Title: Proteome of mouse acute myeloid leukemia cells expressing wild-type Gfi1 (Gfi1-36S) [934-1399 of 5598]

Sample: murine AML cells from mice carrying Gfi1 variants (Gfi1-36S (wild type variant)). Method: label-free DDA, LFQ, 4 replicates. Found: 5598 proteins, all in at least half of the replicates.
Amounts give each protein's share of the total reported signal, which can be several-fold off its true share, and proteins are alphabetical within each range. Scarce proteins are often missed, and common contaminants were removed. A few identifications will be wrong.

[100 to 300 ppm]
Abcf1, ATP-binding cassette sub-family F member 1
Abcf2, ATP-binding cassette sub-family F member 2
Acaa1a/Acaa1b, 3-ketoacyl-CoA thiolase A, peroxisomal
Acad9, Complex I assembly factor ACAD9, mitochondrial
Acadvl, Very long-chain specific acyl-CoA dehydrogenase, mitochondrial
Aco1, Cytoplasmic aconitate hydratase
Acot9, Acyl-coenzyme A thioesterase 9, mitochondrial
Acsl1, Long-chain-fatty-acid--CoA ligase 1
Actl6a, Actin-like protein 6A
Adam10, Disintegrin and metalloproteinase domain-containing protein 10
Adgrg3, Adhesion G protein-coupled receptor G3
Adk, Adenosine kinase
Adprh, ADP-ribosylhydrolase ARH1
Afg2a, ATPase family gene 2 protein homolog A
Agps, Alkyldihydroxyacetonephosphate synthase, peroxisomal
Aifm1, Apoptosis-inducing factor 1, mitochondrial
Aimp1, Aminoacyl tRNA synthase complex-interacting multifunctional protein 1
Ampd2, AMP deaminase 2
Ampd3, AMP deaminase 3
Ankfy1, Rabankyrin-5
Ankrd13a, Ankyrin repeat domain-containing protein 13A
Ap1g1, AP-1 complex subunit gamma-1
Ap1g2, AP-1 complex subunit gamma-like 2
Ap3b1, AP-3 complex subunit beta-1
Ap3d1, AP-3 complex subunit delta-1
Apaf1, Apoptotic protease-activating factor 1
Apeh, Acylamino-acid-releasing enzyme
Apobr, Apolipoprotein B receptor
Aqr, RNA helicase aquarius
Arf1, ADP-ribosylation factor 1
Arhgap4, Rho GTPase activating protein 4
Arl8a, ADP-ribosylation factor-like protein 8A
Asah1, Acid ceramidase
Asl, Argininosuccinate lyase
Atad3a, ATPase family AAA domain-containing protein 3A
Atl3, Atlastin-3
Atp1a3, Sodium/potassium-transporting ATPase subunit alpha-3
Atp1b3, Sodium/potassium-transporting ATPase subunit beta-3
Atp5f1d, ATP synthase F(1) complex subunit delta, mitochondrial
Atp5po, ATP synthase peripheral stalk subunit OSCP, mitochondrial
Atp6v0d1, V-type proton ATPase subunit d 1
Atp6v1c1, V-type proton ATPase subunit C 1
Atp6v1h, V-type proton ATPase subunit H
Atxn10, Ataxin-10
B2m, Beta-2-microglobulin
B4galnt1, Beta-1,4 N-acetylgalactosaminyltransferase 1
Bag6, Large proline-rich protein BAG6
Bax, Apoptosis regulator BAX
Baz1a, Bromodomain adjacent to zinc finger domain protein 1A
Bcap31, B-cell receptor-associated protein 31
Bin1, Myc box-dependent-interacting protein 1
Birc6, Dual E2 ubiquitin-conjugating enzyme/E3 ubiquitin-protein ligase BIRC6
Blvra, Biliverdin reductase A
Blvrb, Flavin reductase (NADPH)
Bop1, Ribosome biogenesis protein BOP1
Brd4, Bromodomain-containing protein 4
Btaf1, B-TFIID TATA-box binding protein associated factor 1
Btf3l4, Transcription factor BTF3 homolog 4
C3, Complement C3
Cab39, Calcium-binding protein 39
Capn2, Calpain-2 catalytic subunit
Capns1, Calpain small subunit 1
Card9, Caspase recruitment domain-containing protein 9
Casp1, Caspase-1
Cast, Calpastatin
Cbx5, Chromobox protein homolog 5
Cd47, Leukocyte surface antigen CD47
Cd48, CD48 antigen
Cd68, Macrosialin
Cdc37, Hsp90 co-chaperone Cdc37
Cdk1, Cyclin-dependent kinase 1
Cherp, Calcium homeostasis endoplasmic reticulum protein
Chordc1, Cysteine and histidine-rich domain-containing protein 1
Ciapin1, Anamorsin
Ckap5, Cytoskeleton-associated protein 5
Cnn2, Calponin-2
Cnpy2, Protein canopy homolog 2
Col1a2, Collagen alpha-2(I) chain
Copg2, Coatomer subunit gamma-2
Cops2, COP9 signalosome complex subunit 2
Cops4, COP9 signalosome complex subunit 4
Cox7a2, Cytochrome c oxidase subunit 7A2, mitochondrial
Cpne3, Copine-3
Cpsf6, Cleavage and polyadenylation specificity factor subunit 6
Crlf3, Cytokine receptor-like factor 3
Csnk2b, Casein kinase II subunit beta
Ctps1, CTP synthase 1
Ctss, Cathepsin S
Cul1, Cullin-1
Cyb5r3, NADH-cytochrome b5 reductase 3
Cybc1, Cytochrome b-245 chaperone 1
Cyc1, Cytochrome c1, heme protein, mitochondrial
Dazap1, DAZ-associated protein 1
Dctn2, Dynactin subunit 2
Ddx18, ATP-dependent RNA helicase DDX18
Ddx19a, ATP-dependent RNA helicase DDX19A
Ddx23, Probable ATP-dependent RNA helicase DDX23
Ddx42, ATP-dependent RNA helicase DDX42
Ddx6, Probable ATP-dependent RNA helicase DDX6
Dglucy, D-glutamate cyclase, mitochondrial
Dis3, Exosome complex exonuclease RRP44
Dlst, Dihydrolipoyllysine-residue succinyltransferase component of 2-oxoglutarate dehydrogenase complex, mitochondrial
Dnajb11, DnaJ homolog subfamily B member 11
Dnajc2, DnaJ homolog subfamily C member 2
Dnm1l, Dynamin-1-like protein
Dnpep, Aspartyl aminopeptidase
Dock11, Dedicator of cytokinesis protein 11
Dok3, Docking protein 3
Dpy30, Protein dpy-30 homolog
Dpysl2, Dihydropyrimidinase-related protein 2
Dtymk, Thymidylate kinase
Dync1i2, Cytoplasmic dynein 1 intermediate chain 2
Dynll1, Dynein light chain 1, cytoplasmic
Edc4, Enhancer of mRNA-decapping protein 4
Eefsec, Selenocysteine-specific elongation factor
Ehd1, EH domain-containing protein 1
Eif1a, Eukaryotic translation initiation factor 1A
Eif2a, Eukaryotic translation initiation factor 2A
Eif3j1/Eif3j2, Eukaryotic translation initiation factor 3 subunit J-A
Eif4e, Eukaryotic translation initiation factor 4E
Eif5, Eukaryotic translation initiation factor 5
Elob, Elongin-B
Emc1, ER membrane protein complex subunit 1
Eml2, Echinoderm microtubule-associated protein-like 2
Eml4, Echinoderm microtubule-associated protein-like 4
Ethe1, Persulfide dioxygenase ETHE1, mitochondrial
Etv6, Transcription factor ETV6
Ewsr1, RNA-binding protein EWS
Fabp5, Fatty acid-binding protein 5
FAM120A, Constitutive coactivator of PPAR-gamma-like protein 1
Fes, Tyrosine-protein kinase Fes/Fps
Fkbp15, FK506-binding protein 15
Fnbp1, Formin-binding protein 1
Fxr1, RNA-binding protein FXR1
Galk1, Galactokinase
Galns, N-acetylgalactosamine-6-sulfatase
Gbe1, 1,4-alpha-glucan-branching enzyme
Gbf1, Golgi-specific brefeldin A-resistance guanine nucleotide exchange factor 1
Get3, ATPase GET3
Gmfb, Glia maturation factor beta
Gmfg, Glia maturation factor gamma
Gmip, GEM-interacting protein
Gng12, Guanine nucleotide-binding protein G(I)/G(S)/G(O) subunit gamma-12
Golgb1, Golgin B1
Got1, Aspartate aminotransferase, cytoplasmic
Gpd1l, Glycerol-3-phosphate dehydrogenase 1-like protein
Gpd2, Glycerol-3-phosphate dehydrogenase, mitochondrial
Grpel1, GrpE protein homolog 1, mitochondrial
Gsdmd, Gasdermin-D
Gtf2f2, General transcription factor IIF subunit 2
Gtf2i, General transcription factor II-I
Gtpbp1, GTP-binding protein 1
Gtpbp4, GTP-binding protein 4
Gvin1, Interferon-induced very large GTPase 1
Hadh, Hydroxyacyl-coenzyme A dehydrogenase, mitochondrial
Hars1, Histidine--tRNA ligase, cytoplasmic
Hat1, Histone acetyltransferase type B catalytic subunit
Hdhd2, Haloacid dehalogenase-like hydrolase domain-containing protein 2
Herc4, Probable E3 ubiquitin-protein ligase HERC4
Hm13, Signal peptide peptidase
Hmgn5, High mobility group nucleosome-binding domain-containing protein 5
Hmox2, Heme oxygenase 2
Hpcal1, Hippocalcin-like protein 1
Hpgd, 15-hydroxyprostaglandin dehydrogenase [NAD(+)]
Hsd17b10, 3-hydroxyacyl-CoA dehydrogenase type-2
Hsd17b12, Very-long-chain 3-oxoacyl-CoA reductase
Hsdl2, Hydroxysteroid dehydrogenase-like protein 2
Hspa14, Heat shock 70 kDa protein 14
Hsph1, Heat shock protein 105 kDa
Iap, IgE-binding protein
Iars2, Isoleucine--tRNA ligase, mitochondrial
Idh3b, Isocitrate dehydrogenase
Idh3g, Isocitrate dehydrogenase [NAD] subunit gamma 1, mitochondrial
Ifi47, GTP-binding protein
Ikzf1, DNA-binding protein Ikaros
Ilf2, Interleukin enhancer-binding factor 2
Ilk, Scaffold protein ILK
Ints3, Integrator complex subunit 3
Itgb1, Integrin beta-1
Jpt2, Jupiter microtubule associated homolog 2
Kcnab2, Voltage-gated potassium channel subunit beta-2
Kctd12, BTB/POZ domain-containing protein KCTD12
Kdm1a, Lysine-specific histone demethylase 1A
Kpna2, Importin subunit alpha-1
Kpna3, Importin subunit alpha-4
Kpna4, Importin subunit alpha-3
Lamp1, Lysosome-associated membrane glycoprotein 1
Lamp2, Lysosome-associated membrane glycoprotein 2
Lrpap1, Alpha-2-macroglobulin receptor-associated protein
Lrrc47, Leucine-rich repeat-containing protein 47
Lyn, Tyrosine-protein kinase Lyn
Lypla1, Acyl-protein thioesterase 1
Lypla2, Acyl-protein thioesterase 2
M6pr, Cation-dependent mannose-6-phosphate receptor
Magoh/Magohb, Protein mago nashi homolog
Man2b2, Epididymis-specific alpha-mannosidase
Manf, Mesencephalic astrocyte-derived neurotrophic factor
Map2k1, Dual specificity mitogen-activated protein kinase kinase 1
Map2k2, Dual specificity mitogen-activated protein kinase kinase 2
Map4, Microtubule-associated protein 4
Mapk3, Mitogen-activated protein kinase 3
Mapre2, Microtubule-associated protein RP/EB family member 2
Mat2b, Methionine adenosyltransferase 2 subunit beta
Mcmbp, Mini-chromosome maintenance complex-binding protein
Mdn1, Midasin
Mfsd10, Major facilitator superfamily domain-containing protein 10
Mical1, [F-actin]-monooxygenase MICAL1
Mlec, Malectin
Mms19, MMS19 nucleotide excision repair protein homolog
Mndal, Myeloid cell nuclear differentiation antigen-like protein
Mpeg1, Macrophage-expressed gene 1 protein
Msh2, DNA mismatch repair protein Msh2
Msh6, DNA mismatch repair protein Msh6
Msra, Mitochondrial peptide methionine sulfoxide reductase
Myg1, MYG1 exonuclease
Myh1, Myosin-1
Myl11, Myosin regulatory light chain 11
Naga, Alpha-N-acetylgalactosaminidase
Nap1l4, Nucleosome assembly protein 1-like 4
Napa, Alpha-soluble NSF attachment protein
Nat10, RNA cytidine acetyltransferase
Nbeal2, Neurobeachin-like protein 2
Ncam1, Neural cell adhesion molecule 1
Ncapg, Non-SMC condensin I complex, subunit G
Ncaph, Condensin complex subunit 2
Ncbp1, Nuclear cap-binding protein subunit 1
Ncf4, Neutrophil cytosol factor 4
Ncln, BOS complex subunit NCLN
Ndufa10, NADH dehydrogenase [ubiquinone] 1 alpha subcomplex subunit 10, mitochondrial
Ndufa9, NADH dehydrogenase [ubiquinone] 1 alpha subcomplex subunit 9, mitochondrial
Ndufv1, NADH dehydrogenase [ubiquinone] flavoprotein 1, mitochondrial
Necap2, Adaptin ear-binding coat-associated protein 2
Nme1, Nucleoside diphosphate kinase A
Nmt1, Glycylpeptide N-tetradecanoyltransferase 1
Nop2, 28S rRNA (cytosine-C(5))-methyltransferase
Nploc4, Nuclear protein localization protein 4 homolog
Npm3, Nucleoplasmin-3
Nqo2, Ribosyldihydronicotinamide dehydrogenase [quinone]
Nt5c2, Cytosolic purine 5'-nucleotidase
Nudt21, Cleavage and polyadenylation specificity factor subunit 5
Nup107, Nuclear pore complex protein Nup107
Nup133, Nuclear pore complex protein Nup133
Nup153, Nuclear pore complex protein Nup153
Nup160, Nuclear pore complex protein Nup160
Nup214, Nuclear pore complex protein Nup214
Nup50, Nuclear pore complex protein Nup50
Nup98, Nuclear pore complex protein Nup98-Nup96
Nutf2, Nuclear transport factor 2
Ogt, UDP-N-acetylglucosamine--peptide N-acetylglucosaminyltransferase 110 kDa subunit
Opa1, Dynamin-like GTPase OPA1, mitochondrial
Osbp, Oxysterol-binding protein 1
Oxct1, Succinyl-CoA:3-ketoacid coenzyme A transferase 1, mitochondrial
Oxsr1, Serine/threonine-protein kinase OSR1
P10404, MLV-related proviral Env polyprotein
Pabpc4, Polyadenylate-binding protein
Pabpn1, Polyadenylate-binding protein 2
Pacsin2, Protein kinase C and casein kinase substrate in neurons protein 2
Padi4, Protein-arginine deiminase type-4
Pafah1b1, Platelet-activating factor acetylhydrolase IB subunit beta
Pafah1b2, Platelet-activating factor acetylhydrolase IB subunit alpha2
Papss2, Bifunctional 3'-phosphoadenosine 5'-phosphosulfate synthase 2
Pbrm1, Protein polybromo-1
Pck2, Phosphoenolpyruvate carboxykinase [GTP], mitochondrial
Pcmt1, Protein-L-isoaspartate(D-aspartate) O-methyltransferase
Pdcd11, Protein RRP5 homolog
Pde2a, cGMP-dependent 3',5'-cyclic phosphodiesterase
Pdha1, Pyruvate dehydrogenase E1 component subunit alpha, somatic form, mitochondrial
Pepd, Xaa-Pro dipeptidase
Pfkp, ATP-dependent 6-phosphofructokinase, platelet type
Pgm2, Phosphopentomutase
Pgp, Glycerol-3-phosphate phosphatase
Phgdh, D-3-phosphoglycerate dehydrogenase
Pigs, GPI-anchor transamidase component PIGS
Pik3cd, Phosphatidylinositol 4,5-bisphosphate 3-kinase catalytic subunit delta isoform
Pik3r1, Phosphatidylinositol 3-kinase regulatory subunit alpha
Pitpnb, Phosphatidylinositol transfer protein beta isoform
Plod3, Multifunctional procollagen lysine hydroxylase and glycosyltransferase LH3
Plrg1, Pleiotropic regulator 1
Pmpca, Mitochondrial-processing peptidase subunit alpha
Polr2b, DNA-directed RNA polymerase II subunit RPB2
Por, NADPH--cytochrome P450 reductase
Ppm1f, Protein phosphatase 1F
Ppp1r12a, Protein phosphatase 1 regulatory subunit 12A
Ppp1r7, Protein phosphatase 1 regulatory subunit 7
Ppp2r1b, Serine/threonine-protein phosphatase 2A 65 kDa regulatory subunit A beta isoform
Ppp2r2a, Serine/threonine-protein phosphatase 2A 55 kDa regulatory subunit B alpha isoform
Ppp3ca, Protein phosphatase 3 catalytic subunit alpha
Ppp6c, Serine/threonine-protein phosphatase 6 catalytic subunit
Ppp6r3, Serine/threonine-protein phosphatase 6 regulatory subunit 3
Prcp, Lysosomal Pro-X carboxypeptidase
Prdx3, Thioredoxin-dependent peroxide reductase, mitochondrial
Prkacb, cAMP-dependent protein kinase catalytic subunit beta
Prkar1a, cAMP-dependent protein kinase type I-alpha regulatory subunit
Prmt5, Protein arginine N-methyltransferase 5
Prpf31, U4/U6 small nuclear ribonucleoprotein Prp31
Prpf4, U4/U6 small nuclear ribonucleoprotein Prp4
Prpf40a, Pre-mRNA-processing factor 40 homolog A
Prpf6, Pre-mRNA-processing factor 6
Psmb3, Proteasome subunit beta type-3
Psmb6, Proteasome subunit beta type-6
Psmb7, Proteasome subunit beta type-7
Psmb9, Proteasome subunit beta type-9
Psmd4, 26S proteasome non-ATPase regulatory subunit 4
Psmd8, 26S proteasome non-ATPase regulatory subunit 8
Ptpn11, Tyrosine-protein phosphatase non-receptor type 11
Ptpn7, Tyrosine-protein phosphatase non-receptor type 7
Ptrh2, Peptidyl-tRNA hydrolase 2, mitochondrial
Puf60, Poly(U)-binding-splicing factor PUF60
Pum3, Pumilio homolog 3
Pxn, Paxillin
Pycr2, Pyrroline-5-carboxylate reductase 2
Pygb, Glycogen phosphorylase, brain form
Pyhin1/Ifi214, Pyrin and HIN domain-containing protein 1
Rab10, Ras-related protein Rab-10
Rab27a, Ras-related protein Rab-27A
Rab32, Ras-related protein Rab-32
Rab6a/Rab6b, Ras-related protein Rab-6A
Rac1/Rac3, Ras-related C3 botulinum toxin substrate 1
Rad21, Double-strand-break repair protein rad21 homolog
Rad50, DNA repair protein RAD50
Ranbp3, Ran-binding protein 3
Rap1gds1, Rap1 GTPase-GDP dissociation stimulator 1
Rasa4, Ras GTPase-activating protein 4
Rcsd1, CapZ-interacting protein
Rfc4, Replication factor C subunit 4
Rin3, Ras and Rab interactor 3
Ripk1, Receptor-interacting serine/threonine-protein kinase 1
Rnmt, mRNA cap guanine-N(7) methyltransferase
Rpa2, Replication protein A 32 kDa subunit
Rpl36, Large ribosomal subunit protein eL36
Rpl36a, Large ribosomal subunit protein eL42
Rpl38, Large ribosomal subunit protein eL38
Rprd1b, Regulation of nuclear pre-mRNA domain-containing protein 1B
Rps24, Small ribosomal subunit protein eS24
Rrp12, RRP12-like protein
Rsl1d1, Ribosomal L1 domain-containing protein 1
Rtn4, Reticulon-4
RTRAF, RNA transcription, translation and transport factor protein
Rttn, Rotatin
S100a13, Protein S100-A13
Safb, Scaffold attachment factor B1
Safb2, Scaffold attachment factor B2
Samm50, Sorting and assembly machinery component 50 homolog
Sap18, Histone deacetylase complex subunit SAP18
Sar1a, Small COPII coat GTPase SAR1A
Sart1, U4/U6.U5 tri-snRNP-associated protein 1
Sart3, Spliceosome associated factor 3, U4/U6 recycling protein
Sash3, SAM and SH3 domain-containing protein 3
Scfd1, Sec1 family domain-containing protein 1
Scly, Selenocysteine lyase
Sdf2l1, Stromal cell-derived factor 2-like protein 1
Sdhb, Succinate dehydrogenase [ubiquinone] iron-sulfur subunit, mitochondrial
Sec13, Protein SEC13 homolog
Sec22b, Vesicle-trafficking protein SEC22b
Sec23ip, SEC23-interacting protein
Sec24c, SEC24 homolog C, COPII coat complex component
Septin11, Septin-11
Sf3a2, Splicing factor 3A subunit 2
Sf3b4, Splicing factor 3B subunit 4
Sf3b5, Splicing factor 3B subunit 5
Sfxn1, Sideroflexin-1
Sh3bgrl, Adapter Sh3bgrl
Sh3bp1, SH3 domain-binding protein 1
Sin3a, Paired amphipathic helix protein Sin3a
Skap2, Src kinase-associated phosphoprotein 2
Skp1, S-phase kinase-associated protein 1
Slc25a11, Mitochondrial 2-oxoglutarate/malate carrier protein
Slc25a12, Electrogenic aspartate/glutamate antiporter SLC25A12, mitochondrial
Slc25a4, ADP/ATP translocase 1
Slc3a2, Amino acid transporter heavy chain SLC3A2
Smarcd2, SWI/SNF-related matrix-associated actin-dependent regulator of chromatin subfamily D member 2
Smarce1, SWI/SNF-related matrix-associated actin-dependent regulator of chromatin subfamily E member 1
Smpdl3a, Cyclic GMP-AMP phosphodiesterase SMPDL3A
Smu1, WD40 repeat-containing protein SMU1
Snrnp40, U5 small nuclear ribonucleoprotein 40 kDa protein
Snrpb2, U2 small nuclear ribonucleoprotein B''
Snrpc, U1 small nuclear ribonucleoprotein C
Snrpe, Small nuclear ribonucleoprotein E
Snrpg, Small nuclear ribonucleoprotein G
Snw1, SNW domain-containing protein 1
Sod2, Superoxide dismutase [Mn], mitochondrial
Sort1, Sortilin
Sp100, Nuclear autoantigen Sp-100
Sp110, Sp110 nuclear body protein
Spcs2, Signal peptidase complex subunit 2
Spn, Leukosialin
Sri, Sorcin
Srp54, Signal recognition particle subunit SRP54
Srp68, Signal recognition particle subunit SRP68
Srsf5, Serine/arginine-rich splicing factor 5
Ssr1, Translocon-associated protein subunit alpha
Stag2, Cohesin subunit SA-2
Stat3, Signal transducer and activator of transcription 3
Stat5b, Signal transducer and activator of transcription 5B
Stk4, Serine/threonine-protein kinase 4
Strn3, Striatin-3
Stt3b, Dolichyl-diphosphooligosaccharide--protein glycosyltransferase subunit STT3B
Stx7, Syntaxin-7
Stxbp2, Syntaxin-binding protein 2
Sub1, Activated RNA polymerase II transcriptional coactivator p15
Sucla2, Succinate--CoA ligase [ADP-forming] subunit beta, mitochondrial
Suclg1, Succinate--CoA ligase [ADP/GDP-forming] subunit alpha, mitochondrial
Suclg2, Succinate--CoA ligase [GDP-forming] subunit beta, mitochondrial
Sugt1, Protein SGT1 homolog
Supt6h, Transcription elongation factor SPT6
Surf4, Surfeit locus protein 4
Swap70, Switch-associated protein 70
Sympk, Symplekin
Syne3, Nesprin-3
Taok3, Serine/threonine-protein kinase TAO3
Tbcd, Tubulin-specific chaperone D
Tbl1xr1, F-box-like/WD repeat-containing protein TBL1XR1
Tcea1, Transcription elongation factor A protein 1
Tecr, Very-long-chain enoyl-CoA reductase
Thoc2, THO complex subunit 2
Thop1, Thimet oligopeptidase
Timm13, Mitochondrial import inner membrane translocase subunit Tim13
Timm50, Mitochondrial import inner membrane translocase subunit TIM50
Tm9sf2, Transmembrane 9 superfamily member 2
Tmod3, Tropomodulin-3
Tnfaip8, Tumor necrosis factor alpha-induced protein 8
Tnfaip8l2, Tumor necrosis factor alpha-induced protein 8-like protein 2
Tnpo3, Transportin-3
Tom1, Target of Myb1 membrane trafficking protein
Tomm70, Mitochondrial import receptor subunit TOM70
Tpd52, Tumor protein D52
Trip12, E3 ubiquitin-protein ligase TRIP12
Trmt112, Multifunctional methyltransferase subunit TRM112-like protein
Trmt2a, tRNA (uracil-5-)-methyltransferase homolog A
Trrap, Transformation/transcription domain-associated protein
Ttll12, Tubulin--tyrosine ligase-like protein 12
Ttn, Titin
Ttr, Transthyretin
Tubb2b, Tubulin beta-2B chain
Txnrd1, Thioredoxin reductase 1, cytoplasmic
Uba6, Ubiquitin-like modifier-activating enzyme 6
Uba7, Ubiquitin-like modifier-activating enzyme 7
Ubap2l, Ubiquitin-associated protein 2-like
Ube2d3, Ubiquitin-conjugating enzyme E2 D3
Ube2m, NEDD8-conjugating enzyme Ubc12
Ube2v1, Ubiquitin-conjugating enzyme E2 variant 1
Ubqln1, Ubiquilin-1
Ubr2, E3 ubiquitin-protein ligase UBR2
Uchl3/Uchl4, Ubiquitin carboxyl-terminal hydrolase isozyme L3
Ugp2, UTP--glucose-1-phosphate uridylyltransferase
Uqcrb, Cytochrome b-c1 complex subunit 7
Uqcrh, Cytochrome b-c1 complex subunit 6, mitochondrial
Usp4, Ubiquitin carboxyl-terminal hydrolase 4
Usp47, Ubiquitin carboxyl-terminal hydrolase 47
Vac14, Protein VAC14 homolog
Vamp8, Vesicle-associated membrane protein 8
Vasp, Vasodilator-stimulated phosphoprotein
Vcpip1, Deubiquitinating protein VCPIP1
Vps26a, Vacuolar protein sorting-associated protein 26A
Wars1, Tryptophan--tRNA ligase, cytoplasmic
Was, Actin nucleation-promoting factor WAS
Wdfy4, WD repeat- and FYVE domain-containing protein 4
Wdr12, Ribosome biogenesis protein WDR12
Wdr43, WD repeat-containing protein 43
Xpnpep1, Xaa-Pro aminopeptidase 1
Xpo5, Exportin-5
Xpo7, Exportin-7
Ybx3, Y-box-binding protein 3
Zc3hav1, Zinc finger CCCH-type antiviral protein 1
Znf207, BUB3-interacting and GLEBS motif-containing protein ZNF207
Zyx, Zyxin